# Carmil2 Capping protein, Arp2/3 and myosin-I linker protein 2, Mus musculus

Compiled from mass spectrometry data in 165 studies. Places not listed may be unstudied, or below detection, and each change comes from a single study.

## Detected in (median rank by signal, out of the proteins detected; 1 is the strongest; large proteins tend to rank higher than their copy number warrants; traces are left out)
forearm bone — no. 240 of 6400 (1 study)
femur — no. 250 of 6200 (1 study)
pelvis — no. 270 of 6100 (1 study)
calvaria — no. 370 of 4600 (1 study)
induced regulatory T cells — no. 660 of 3800 (1 study)
activated CD4+ T cells — no. 760 of 4600 (2 studies, 520 to 1000)
γδT17 cells — no. 1300 of 6100 (1 study)
midbrain — no. 1400 of 5100 (1 study)
hypothalamus — no. 1700 of 6000 (7 studies, 1200 to 2600)
caudate putamen — no. 860 of 1500 (1 study)
B cells — no. 1800 of 6800 (2 studies, 1700 to 2000)
cerebellum — no. 1700 of 5700 (8 studies, middle half 1400 to 2000)
medial forebrain bundle — no. 880 of 1500 (1 study)
thalamus — no. 1700 of 5200 (2 studies, 800 to 2600)
cortex — no. 1800 of 5400 (2 studies, 1600 to 2100)
naive CD4+ T cells — no. 1500 of 3800 (3 studies, 1200 to 2000)
frontal cortex — no. 1900 of 5400 (2 studies, 1800 to 1900)
dentate gyrus — no. 1600 of 3800 (2 studies, 1400 to 1700)
spleen B cells — no. 2000 of 5900 (2 studies, 1900 to 2000)
MIN6 cells — no. 2500 of 8300 (1 study)
hippocampus — no. 1900 of 4400 (31 studies, middle half 1600 to 2000)
striatum — no. 2100 of 5700 (7 studies, 1600 to 3900)
Th2 cells — no. 2400 of 7200 (2 studies, 2100 to 2700)
brain — no. 2200 of 5800 (30 studies, middle half 1900 to 2500)
Purkinje cells — no. 1500 of 2600 (1 study)
cerebral cortex — no. 2300 of 5600 (10 studies, middle half 2200 to 2800)
nucleus accumbens — no. 2200 of 5400 (1 study)
activated B cells — no. 2700 of 7800 (2 studies, 2300 to 3100)
lymph node T cells — no. 2600 of 7000 (1 study)
corpus callosum — no. 2200 of 5100 (2 studies, 2100 to 2400)
olfactory bulb — no. 2300 of 5200 (2 studies, 2000 to 2600)
thymus — no. 3100 of 7800 (3 studies, 1600 to 3300)
spinal cord — no. 2600 of 5300 (2 studies, 2100 to 3100)
prefrontal cortex — no. 2800 of 5600 (4 studies, 2200 to 3600)
CD4+ T cells — no. 3400 of 7100 (6 studies, 2200 to 4600)
hippocampal CA pyramidal cell layer — no. 2500 of 3800 (1 study)
cortical neurons — no. 3600 of 7000 (2 studies, 3400 to 3800)
cultured hippocampal neurons — no. 2900 of 4400 (1 study)
T cells — no. 3600 of 6800 (2 studies, 2300 to 4900)
hippocampal neurons — no. 3800 of 7300 (2 studies, 3700 to 3900)
marginal zone B cells — no. 3200 of 4900 (1 study)
splenic marginal zone B cells — no. 3200 of 4900 (1 study)
CD8+ T cells — no. 3800 of 6800 (9 studies, middle half 3300 to 4200)
mini-oocytes — no. 3600 of 6000 (1 study)
skeletal muscle — no. 3800 of 6200 (2 studies, 2700 to 4900)
retina — no. 3800 of 6100 (2 studies, 2600 to 4900)
cytotoxic T cells — no. 4000 of 6800 (3 studies, 3900 to 4500)
colon — no. 4700 of 8800 (1 study)
pancreatic islets — no. 4700 of 8500 (2 studies, 4100 to 5300)
sciatic nerve — no. 4300 of 6800 (2 studies, 4200 to 4300)
liver — no. 4800 of 8800 (2 studies, 3800 to 5900)
Neuro-2a cells — no. 4400 of 7200 (2 studies, 4000 to 4800)
spleen — no. 4900 of 8500 (4 studies, 1900 to 5800)
blood progenitor cells — no. 5200 of 8300 (1 study)
primary neurons — no. 6300 of 9200 (1 study)

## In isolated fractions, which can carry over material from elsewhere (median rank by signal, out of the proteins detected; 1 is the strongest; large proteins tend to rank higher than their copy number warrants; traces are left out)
hippocampus, synaptosomes — no. 1400 of 5000 (1 study)
hippocampus, cytosol — no. 2100 of 7800 (1 study)
cerebral cortex, synaptoneurosomes — no. 2500 of 8600 (1 study)

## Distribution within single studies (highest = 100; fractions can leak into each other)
thymus 100, spleen 21
cerebellum 100, hippocampus 41, cerebral cortex 12
brain 100, liver 21, kidney 14
brain 100, bone marrow 13
dorsal spinal cord 100, paw skin 69, sciatic nerve 57, dorsal root ganglion 30
cerebellum 100, hippocampus 87, frontal cortex 73, septum 71, down to olfactory bulb 39

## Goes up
4 weeks vs 1 week of age [brain of C57BL/6J mice]: 2.4x (n=9)
DSS colitis day 80 vs healthy [decellularized extracellular matrix of colon from mice]: 4.2x (n=5)
4F mini-oocytes (day 21) vs in vivo fully grown oocytes [oocyte-like cells (mini-oocytes) induced in culture from mouse embryonic stem cells vs fully grown oocytes collected from ovaries of mice]: 2.1x (n=3)
4 weeks vs 1 week of age [spleen of C57BL/6J mice]: 3x (n=10)

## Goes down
LPS + IL-4 stimulation vs naive [primary B cells from mouse lymph nodes, activated in culture]: 1.6x (n=3)
activated vs naive [primary B cells from mouse lymph nodes]: 1.7x (n=3)
LPS and IL-4 (24 h) vs naive [CD19+ B cells sorted from lymph nodes of adult C57BL/6 mice]: 1.5x (n=3)
TLR9 ligand added vs none, in wild-type B cells stimulated with anti-IgM and anti-CD40 [splenic CD23+ B cells from mice, purified and stimulated in vitro]: 1.4x (n=4)
anti-IgM (40 h) vs naive [B cells purified from lymph nodes of adult C57BL/6 mice]: 1.6x (n=3)
anti-IgM + anti-CD40 (40 h) vs naive [B cells purified from lymph nodes of adult C57BL/6 mice]: 2.2x (n=3)
CD3/CD28 activation for 48 h vs non-stimulated, empty vector [primary CD4+ T cells from mice transduced with an empty vector]: 1.6x (n=4)
Dot1l knockout vs wild type [mouse CD8 T cells activated and expanded in culture for 8 days]: 2x (n=4)
SGC-0946 vs DMSO [mouse CD8 T cells activated and expanded in culture for 8 days]: 1.5x (n=4)
24 h activation with anti-CD3/CD28 vs resting, young mice [naive CD4+ T cells purified from spleens of mice]: 2x (n=3)
Mfn2 knockout vs control, at 8 weeks [YFP-high sorted Purkinje neurons of mice]: 1.8x (n=3)

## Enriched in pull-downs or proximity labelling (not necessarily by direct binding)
RLTPR-OST pull-down vs untagged wild-type control, non-stimulated [Strep-Tactin pull-downs from expanded primary mouse CD4+ T cells]: 2700x (n=3)
RLTPR Q575E-OST pull-down vs untagged wild-type control, non-stimulated [Strep-Tactin pull-downs from expanded primary mouse CD4+ T cells]: 2300x (n=3)
RLTPR-OST pull-down vs untagged wild-type control, pervanadate for 2 min [Strep-Tactin pull-downs from expanded primary mouse CD4+ T cells]: 130x (n=3)
RLTPR Q575E-OST pull-down vs untagged wild-type control, pervanadate for 2 min [Strep-Tactin pull-downs from expanded primary mouse CD4+ T cells]: 100x (n=3); this study has 4 more such comparisons
APEX2-CDK3 proximity labeling vs control AAV [biotin-phenol proximity-labeled streptavidin pull-downs from AAV-infected primary mouse cortical neurons]: 4.1x (n=3)
anti-IgLON5 antibody-induced IgLON5 cluster proximity labeling vs control IgG labeling [primary hippocampal neurons from wild-type neonatal mice cultured to DIV12, biotinylated by antibody-guided proximity labeling]: 2.7x (n=4)

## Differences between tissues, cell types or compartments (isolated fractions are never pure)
dorsal spinal cord vs dorsal root ganglia [Mus musculus]: 3.4x higher (n=6)
kidney vs brain [Mus musculus]: 7.3x lower (n=2)
liver vs brain [Mus musculus]: 4.9x lower (n=2)
TIS vs parental cell lysate [Mus musculus T-cell blasts]: 8.9x higher (n=3)
thymus vs spleen [Mus musculus]: 4.2x higher (n=3)